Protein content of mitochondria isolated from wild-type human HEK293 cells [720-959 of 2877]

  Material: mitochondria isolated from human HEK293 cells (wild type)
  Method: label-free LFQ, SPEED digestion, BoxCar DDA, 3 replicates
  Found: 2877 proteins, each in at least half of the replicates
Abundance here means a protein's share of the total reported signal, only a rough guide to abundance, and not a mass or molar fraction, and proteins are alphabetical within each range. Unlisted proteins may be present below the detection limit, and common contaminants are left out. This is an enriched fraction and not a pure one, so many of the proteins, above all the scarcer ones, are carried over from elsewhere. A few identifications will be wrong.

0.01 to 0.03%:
  ABCB10 | annotated in: mitochondrion
  ABCB7 | annotated in: mitochondrion
  ABCF1 | annotated in: cytoplasm and nucleus
  ACAA1 | annotated in: peroxisome
  ACAT2 | annotated in: cytoplasm and cytosol
  ACSF2 | annotated in: mitochondrion
  ACTR1A | annotated in: cytoplasm and cytoskeleton
  ADSL
  ALDH9A1 | annotated in: cytoplasm and cytosol
  ALYREF | annotated in: nucleus and cytoplasm
  ANK3 | annotated in: cytoplasm and cytoskeleton
  ANKLE2 | annotated in: endoplasmic reticulum
  ANXA7
  AP2A2 | annotated in: cell membrane and membrane
  APOO | annotated in: mitochondrion and secreted
  APP | annotated in: cell membrane and membrane
  ARHGDIA | annotated in: cytoplasm
  ARPC1A | annotated in: cytoplasm and cytoskeleton
  ASAH1 | annotated in: lysosome and secreted
  ASNS
  ASPH | annotated in: endoplasmic reticulum and sarcoplasmic reticulum membrane
  ATP6V1E1 | annotated in: apical cell membrane and cytoplasmic vesicle
  BAIAP2 | annotated in: cytoplasm and membrane
  BCKDHA | annotated in: mitochondrion
  BCKDHB | annotated in: mitochondrion
  BCL2L13 | annotated in: mitochondrion and nucleus
  BCS1L | annotated in: mitochondrion
  CAPRIN1 | annotated in: cytoplasm and cytoplasmic ribonucleoprotein granule
  CAPZB
  CARS2 | annotated in: mitochondrion
  CD9 | annotated in: cell membrane and membrane
  CDC42 | annotated in: cell membrane and cytoplasm
  CDK1 | annotated in: nucleus and cytoplasm
  CHCHD2/CHCHD2P9 | annotated in: nucleus and mitochondrion
  CISD1 | annotated in: mitochondrion
  CISD2 | annotated in: endoplasmic reticulum and mitochondrion
  CMC2 | annotated in: mitochondrion
  COA3 | annotated in: mitochondrion
  COPA | annotated in: cytoplasm and Golgi
  COPB1 | annotated in: cytoplasm and Golgi
  COQ8A | annotated in: mitochondrion
  CTNNAL1 | annotated in: cytoplasm and cytoskeleton
  CTSC | annotated in: lysosome
  CTTN | annotated in: cytoplasm and cytoskeleton
  CXADR | annotated in: cell membrane and basolateral cell membrane
  CYB5A | annotated in: endoplasmic reticulum and microsome membrane
  CYP51A1 | annotated in: endoplasmic reticulum and microsome membrane
  DCTN1 | annotated in: cytoplasm and cytoskeleton
  DDAH1
  DDX39B | annotated in: nucleus and cytoplasm
  DHTKD1 | annotated in: mitochondrion
  DNAJB11 | annotated in: endoplasmic reticulum
  DNAJC9 | annotated in: nucleus and cytoplasm
  DNM1L | annotated in: cytoplasm and cytosol
  DOCK7 | annotated in: cell projection and axon
  DPM1 | annotated in: endoplasmic reticulum
  DYNC1I2 | annotated in: cytoplasm and cytoskeleton
  DYNC1LI1 | annotated in: cytoplasm and chromosome
  EEA1 | annotated in: cytoplasm and early endosome membrane
  EHD1 | annotated in: recycling endosome membrane and early endosome membrane
  EIF2S3/EIF2S3B | annotated in: cytoplasm and cytosol
  EMD | annotated in: nucleus
  EPPK1 | annotated in: cytoplasm and cytoskeleton
  ERAL1 | annotated in: mitochondrion
  ERLIN2 | annotated in: endoplasmic reticulum
  ETF1 | annotated in: cytoplasm
  ETFDH | annotated in: mitochondrion
  EXD2 | annotated in: mitochondrion and nucleus
  EXOC1 | annotated in: midbody and midbody ring
  FAHD1 | annotated in: mitochondrion and cytoplasm
  FAR1 | annotated in: peroxisome
  FARP1 | annotated in: cell membrane and synapse
  FARSA | annotated in: cytoplasm
  FARSB | annotated in: cytoplasm
  FDFT1 | annotated in: endoplasmic reticulum
  FMR1 | annotated in: cytoplasm and cytoplasmic ribonucleoprotein granule
  FTH1 | annotated in: cytoplasm and lysosome
  GADD45GIP1 | annotated in: mitochondrion and nucleus
  GALNT2 | annotated in: Golgi and secreted
  GCDH | annotated in: mitochondrion
  GFM2 | annotated in: mitochondrion
  GLB1 | annotated in: lysosome and cytoplasm
  GNAI3 | annotated in: cytoplasm and cell membrane
  GNG12 | annotated in: cell membrane
  GNPAT | annotated in: peroxisome
  GNS | annotated in: lysosome
  GTPBP3 | annotated in: mitochondrion and cytoplasm
  HAGH | annotated in: mitochondrion and cytoplasm
  HAX1 | annotated in: mitochondrion and endoplasmic reticulum
  HCCS | annotated in: mitochondrion and membrane
  HDHD3
  HEXA | annotated in: lysosome
  HMOX2 | annotated in: microsome membrane and endoplasmic reticulum
  HNRNPH1 | annotated in: nucleus and nucleoplasm
  HNRNPR | annotated in: nucleus and microsome
  HPRT1 | annotated in: cytoplasm
  IGF2BP3 | annotated in: nucleus and cytoplasm
  IGF2R | annotated in: Golgi and endosome membrane
  ILF2 | annotated in: nucleus and nucleolus
  ILF3 | annotated in: nucleus and nucleolus
  ITGA2 | annotated in: membrane
  ITGA6 | annotated in: cell membrane
  KARS1 | annotated in: cytoplasm and cytosol
  KIF5B | annotated in: cytoplasm and cytoskeleton
  LAMP1 | annotated in: lysosome and endosome membrane
  LARS1 | annotated in: cytoplasm
  LIN7C | annotated in: cell membrane and basolateral cell membrane
  LMNA | annotated in: nucleus and nucleoplasm
  LRRC1 | annotated in: cytoplasm and membrane
  LYN | annotated in: cell membrane and nucleus
  MACROD1 | annotated in: nucleus
  MANF | annotated in: secreted and endoplasmic reticulum
  MARCKSL1 | annotated in: cytoplasm and cytoskeleton
  MARS1 | annotated in: cytoplasm and cytosol
  MATR3 | annotated in: nucleus
  MCAT | annotated in: mitochondrion
  MCFD2 | annotated in: endoplasmic reticulum and Golgi
  MCU | annotated in: mitochondrion
  MESD | annotated in: endoplasmic reticulum
  MFF | annotated in: mitochondrion and peroxisome
  MGME1 | annotated in: mitochondrion
  MICOS13 | annotated in: mitochondrion
  MIPEP | annotated in: mitochondrion
  MMAB | annotated in: mitochondrion
  MPC2 | annotated in: mitochondrion
  MPRIP | annotated in: cytoplasm and cytoskeleton
  MPST | annotated in: cytoplasm and mitochondrion
  MRM3 | annotated in: mitochondrion
  MRPL11 | annotated in: mitochondrion
  MRPL2 | annotated in: mitochondrion
  MRPL3 | annotated in: mitochondrion
  MRPL33 | annotated in: mitochondrion
  MRPL40 | annotated in: mitochondrion
  MRPL41 | annotated in: mitochondrion
  MRPL49 | annotated in: mitochondrion
  MRPL50 | annotated in: mitochondrion
  MRPL55 | annotated in: mitochondrion
  MRPL58 | annotated in: mitochondrion
  MRPL9 | annotated in: mitochondrion
  MRPS10 | annotated in: mitochondrion
  MRPS11 | annotated in: mitochondrion
  MRPS18A | annotated in: mitochondrion
  MRPS28 | annotated in: mitochondrion
  MRPS6 | annotated in: mitochondrion
  NAXE | annotated in: mitochondrion and secreted
  NBAS | annotated in: cytoplasm and endoplasmic reticulum
  NCAPD2 | annotated in: nucleus and cytoplasm
  NDUFA4 | annotated in: mitochondrion
  NDUFAF3 | annotated in: nucleus and mitochondrion
  NDUFB1 | annotated in: mitochondrion
  NDUFB9 | annotated in: mitochondrion
  NDUFS7 | annotated in: mitochondrion
  NENF | annotated in: secreted and extracellular space
  NIPSNAP2 | annotated in: mitochondrion
  NPC1 | annotated in: late endosome membrane and lysosome
  NPC2 | annotated in: secreted and endoplasmic reticulum
  NPTN | annotated in: cell membrane and postsynaptic density
  NRAS | annotated in: cell membrane and Golgi
  NTPCR
  NUBPL | annotated in: mitochondrion
  NUP62 | annotated in: nucleus and nuclear pore complex
  PDCD6 | annotated in: endoplasmic reticulum and cytoplasmic vesicle
  PDCD6IP | annotated in: cytoplasm and cytosol
  PDHX | annotated in: mitochondrion
  PICALM | annotated in: cell membrane and membrane
  PLEC | annotated in: cytoplasm and cytoskeleton
  PPA1 | annotated in: cytoplasm
  PPP2CA | annotated in: cytoplasm and nucleus
  PREB | annotated in: endoplasmic reticulum and nucleus
  PSAT1
  PTGFRN | annotated in: endoplasmic reticulum and Golgi
  PTPN13 | annotated in: cytoplasm and cytoskeleton
  PTRH2 | annotated in: mitochondrion
  PUS1 | annotated in: mitochondrion and nucleus
  QARS1 | annotated in: cytoplasm and cytosol
  RAB14 | annotated in: recycling endosome and early endosome membrane
  RAB8A | annotated in: cell membrane and Golgi
  RAD50 | annotated in: nucleus and chromosome
  RALB | annotated in: cell membrane and midbody
  RANBP2 | annotated in: nucleus and nuclear pore complex
  RAP1B/RAP1BL | annotated in: cell membrane and cytoplasm
  RARS1 | annotated in: cytoplasm and cytosol
  RCC2 | annotated in: nucleus and nucleolus
  RDH13 | annotated in: mitochondrion
  RFTN1 | annotated in: cell membrane and cytoplasm
  RNASET2 | annotated in: secreted and lysosome
  RPL18A | annotated in: cytoplasm
  RPL26 | annotated in: cytoplasm
  RPL32 | annotated in: cytoplasm
  RPS15 | annotated in: cytoplasm
  RPS21 | annotated in: cytoplasm and cytosol
  RPS26/RPS26P11 | annotated in: cytoplasm and cytosol
  RUVBL1 | annotated in: nucleus and nucleoplasm
  RUVBL2 | annotated in: nucleus and nucleoplasm
  S100A11 | annotated in: cytoplasm and nucleus
  SACM1L | annotated in: endoplasmic reticulum and Golgi
  SCO2 | annotated in: mitochondrion
  SEC23A | annotated in: cytoplasmic vesicle and copii-coated vesicle membrane
  SEC23B | annotated in: cytoplasmic vesicle and copii-coated vesicle membrane
  SEC24C | annotated in: cytoplasmic vesicle and copii-coated vesicle membrane
  SLC1A3 | annotated in: cell membrane
  SLC35A4 | annotated in: mitochondrion
  SLC38A2 | annotated in: cell membrane
  SLC39A14 | annotated in: cell membrane and apical cell membrane
  SLC4A7 | annotated in: basolateral cell membrane and apical cell membrane
  SMC2 | annotated in: nucleus and cytoplasm
  SNRNP200 | annotated in: nucleus
  SNX3 | annotated in: early endosome and cytoplasmic vesicle
  SOAT1 | annotated in: endoplasmic reticulum
  SPRYD4
  SRPRB | annotated in: endoplasmic reticulum
  STT3A | annotated in: endoplasmic reticulum
  STX12 | annotated in: endosome membrane and Golgi
  STXBP3 | annotated in: cytoplasm and cytosol
  SUCLG2 | annotated in: mitochondrion
  SUPV3L1 | annotated in: nucleus and mitochondrion
  TAMM41 | annotated in: mitochondrion
  TARS1 | annotated in: cytoplasm
  TBL2
  TFB1M | annotated in: mitochondrion
  TIMM9 | annotated in: mitochondrion
  TJP1 | annotated in: cell membrane and cell junction
  TMED4 | annotated in: endoplasmic reticulum
  TMX3 | annotated in: endoplasmic reticulum
  TP53 | annotated in: cytoplasm and nucleus
  TPM4 | annotated in: cytoplasm and cytoskeleton
  TPT1 | annotated in: cytoplasm
  UBE2L3/UBE2L5 | annotated in: nucleus and cytoplasm
  UBE2N | annotated in: nucleus and cytoplasm
  UCHL1 | annotated in: cytoplasm and endoplasmic reticulum
  UPF1 | annotated in: cytoplasm and p-body
  UQCC2 | annotated in: mitochondrion
  UQCRQ | annotated in: mitochondrion
  VAPB | annotated in: endoplasmic reticulum
  VARS1
  VARS2 | annotated in: mitochondrion
  WARS2 | annotated in: mitochondrion
  YWHAB | annotated in: cytoplasm and melanosome
  YWHAG | annotated in: cytoplasm and cytosol
  ZC3H15 | annotated in: cytoplasm and nucleus